== Zbtb21 (Zinc finger and BTB domain containing 21) in Mus musculus [E9Q3R9] ==

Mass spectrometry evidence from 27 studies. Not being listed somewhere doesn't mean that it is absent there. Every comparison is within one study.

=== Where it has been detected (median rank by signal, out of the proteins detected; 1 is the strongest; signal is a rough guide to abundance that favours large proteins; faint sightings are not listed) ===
  MH22a cells; no. 3500 of 6300 (1 study)
  hepatocytes; no. 3800 of 7100 (2 studies, 3300 to 4300)
  Th17 cells; no. 3600 of 6000 (1 study)
  mini-oocytes; no. 3800 of 6000 (1 study)
  IMG microglial cells; no. 4400 of 7300 (1 study)
  lymph node T cells; no. 4600 of 7000 (1 study)
  CD8+ T cells; no. 4800 of 7300 (2 studies, 4500 to 5100)
  cortical neurons; no. 5300 of 8600 (1 study)
  embryonic stem cells; no. 4800 of 7200 (1 study)
  somites; no. 5100 of 7800 (1 study)
  anterior presomitic mesoderm; no. 5400 of 7800 (1 study)
  primary neurons; no. 5900 of 9200 (1 study)

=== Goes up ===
  anti-IgM + anti-CD40 + IL-4 (40 h) vs naive, in B cells purified from lymph nodes of adult C57BL/6 mice: 2× (n=3)
  anti-IgM + IL-4 (40 h) vs naive, in B cells purified from lymph nodes of adult C57BL/6 mice: 1.8× (n=3)
  CMTR1 conditional knockout (Emx1-Cre) vs wild type, in hippocampus of 10-week-old male mice: 1.3× (n=4)
  cerulein-induced acute pancreatitis vs sham, in pancreas of mice: 2.2× (n=6)

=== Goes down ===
  Myc knockout vs control, in splenic follicular B cells from mice, sorted and activated in culture with anti-IgM and IL-4 for 24 h: 1.6× (n=3)
  cycloheximide vs none, during 4.5 h anti-CD3 restimulation, Usp30 knockout, in in vitro activated cytotoxic T lymphocytes from mouse, maintained in IL-2: 1.7× (n=4)
  CYLD-deficient vs wild-type, day 3 of reprogramming, in mouse embryonic fibroblasts and early iPSC colonies during reprogramming with Yamanaka factors: 2.1× (n=3)

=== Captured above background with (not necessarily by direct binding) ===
  BirA*-LSD1 pull-down vs BirA*-NLS, before retinoic acid, in streptavidin pull-downs from mouse embryonic stem cells stably expressing BirA* fusion proteins: 2.9× (n=4)
  BirA*-LSD1 pull-down vs BirA*-NLS, retinoic acid for 24 h, in streptavidin pull-downs from mouse embryonic stem cells stably expressing BirA* fusion proteins: 3.1× (n=4)
  BirA*-LSD1 pull-down vs BirA*-NLS, retinoic acid for 66 h, in streptavidin pull-downs from mouse embryonic stem cells stably expressing BirA* fusion proteins: 4.8× (n=4)

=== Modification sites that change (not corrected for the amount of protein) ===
  S1003 phosphorylation (E9Q3R9): Ybx1 shRNA knockdown vs non-targeting shRNA, in mouse Ba/F3 pro-B cells expressing JAK2 V617F: 1.5× lower (n=4)
  S179 and/or S181 and/or T184 phosphorylation (Q8R0A4): 32 °C vs 37 °C, both in 350 mOsm/l medium, in quiescent primary lung fibroblasts from mice, grown to confluence in culture: 1.3× higher (n=2)
  S205 phosphorylation (G3X9A3): pilocarpine-induced status epilepticus vs mock treatment, both 4 h after, diazepam given to both, in hippocampus of adult male C57BL/6N mice: 1.4× lower (n=4)
  S352 phosphorylation (G3X9A3): BCNU and auranofin (2 h) vs untreated, both stimulated with insulin, in 3T3-L1 adipocytes differentiated in culture from fibroblasts: 2.1× higher (n=4)
  S352 phosphorylation (G3X9A3): insulin stimulation vs no insulin, both untreated, in 3T3-L1 adipocytes differentiated in culture from fibroblasts: quantified only in control insulin (n=4)
  S352 phosphorylation (E9Q444): 4OHT induction of cRAF-ErT2 (2 h) vs non-induced, both with DMSO, in Erk1-knockout, Erk2-null mouse embryonic stem cells expressing analogue-sensitive Erk2 Q103A and inducible cRAF-ErT2: 2.1× higher (n=3)
  S352 phosphorylation (E9Q444): 1-NM-PP1 vs DMSO pretreatment, both with 4OHT induction, in Erk1-knockout, Erk2-null mouse embryonic stem cells expressing analogue-sensitive Erk2 Q103A and inducible cRAF-ErT2: 2× lower (n=3)
  S411 phosphorylation (E9Q3R9): EPO vs untreated, wild-type JAK2, in mouse Ba/F3 pro-B cells expressing JAK2: 2.2× higher (n=4)
  S411 phosphorylation (E9Q3R9): ruxolitinib and EPO vs EPO alone, wild-type JAK2, in mouse Ba/F3 pro-B cells expressing JAK2: 2× lower (n=4)
  S411 phosphorylation (E9Q3R9): Ybx1 shRNA knockdown vs non-targeting shRNA, in mouse Ba/F3 pro-B cells expressing JAK2 V617F: 1.6× lower (n=4)
  S422 phosphorylation (E9Q3R9): JAK2 V617F vs wild-type JAK2, both untreated, in mouse Ba/F3 pro-B cells expressing JAK2: quantified only in WT untreated (n=4)
  S422 phosphorylation (E9Q3R9): EPO vs untreated, wild-type JAK2, in mouse Ba/F3 pro-B cells expressing JAK2: 2.6× higher (n=4)
  S422 phosphorylation (E9Q3R9): ruxolitinib and EPO vs EPO alone, wild-type JAK2, in mouse Ba/F3 pro-B cells expressing JAK2: 1.8× lower (n=4)
  S439 phosphorylation (G3X9A3): BCNU and auranofin (2 h) vs untreated, both without insulin, in 3T3-L1 adipocytes differentiated in culture from fibroblasts: 2× higher (n=4)
  S439 phosphorylation (G3X9A3): insulin stimulation vs no insulin, both untreated, in 3T3-L1 adipocytes differentiated in culture from fibroblasts: 4.6× higher (n=4)
  S439 phosphorylation (E9Q444): insulin (100 nM, 10 min) vs no insulin, in control cells, in mouse 3T3-L1 adipocytes differentiated in culture: 4.5× higher (n=6)
  S439 phosphorylation (E9Q444): insulin (100 nM, 10 min) vs no insulin, in MPQ-treated cells, in mouse 3T3-L1 adipocytes differentiated in culture: 4× higher (n=4)
  S439 phosphorylation (E9Q444): HBSS starvation (1 h) vs fed DMEM, in ULK1-re-expressing cells, in ULK1/ULK2 double knockout mouse embryonic fibroblasts: 6.2× lower (n=5)
  S450 phosphorylation (G3X9A3): insulin stimulation vs no insulin, both untreated, in 3T3-L1 adipocytes differentiated in culture from fibroblasts: 5.8× higher (n=4)
  S462 phosphorylation (E9Q444): chronic insulin vs untreated, both insulin-stimulated, in mouse 3T3-L1 adipocytes differentiated in culture: 2.6× lower (n=4)
  S463 phosphorylation (E9Q444): insulin (100 nM, 10 min) vs no insulin, in dexamethasone-treated cells, in mouse 3T3-L1 adipocytes differentiated in culture: 1.9× lower (n=4)
  S831 phosphorylation (G3X9A3): pilocarpine-induced status epilepticus vs mock treatment, both 4 h after, diazepam given to both, in hippocampus of adult male C57BL/6N mice: 1.4× higher (n=4)
  S983 phosphorylation (E9Q3R9): ruxolitinib and EPO vs EPO alone, wild-type JAK2, in mouse Ba/F3 pro-B cells expressing JAK2: 1.6× higher (n=4)
  T1033 phosphorylation (E9Q444): chronic insulin vs untreated, both insulin-stimulated, in mouse 3T3-L1 adipocytes differentiated in culture: 1.9× lower (n=4)
  T453 phosphorylation (E9Q444): 4OHT induction of cRAF-ErT2 (2 h) vs non-induced, both with DMSO, in Erk1-knockout, Erk2-null mouse embryonic stem cells expressing analogue-sensitive Erk2 Q103A and inducible cRAF-ErT2: 1.6× higher (n=3)
  T453 phosphorylation (E9Q444): 1-NM-PP1 vs DMSO pretreatment, both with 4OHT induction, in Erk1-knockout, Erk2-null mouse embryonic stem cells expressing analogue-sensitive Erk2 Q103A and inducible cRAF-ErT2: 1.4× lower (n=3)
  T459 phosphorylation (E9Q444): HBSS starvation (1 h) vs fed DMEM, in ULK1-re-expressing cells, in ULK1/ULK2 double knockout mouse embryonic fibroblasts: 2.1× higher (n=5)
  T459 phosphorylation (G3X9A3): etoposide (0.5 µM, 4 h) vs untreated, in mouse embryonic stem cells grown in SILAC medium: 1.7× higher (n=2)
  T979 phosphorylation (E9Q3R9): ruxolitinib and EPO vs EPO alone, wild-type JAK2, in mouse Ba/F3 pro-B cells expressing JAK2: 1.7× higher (n=4)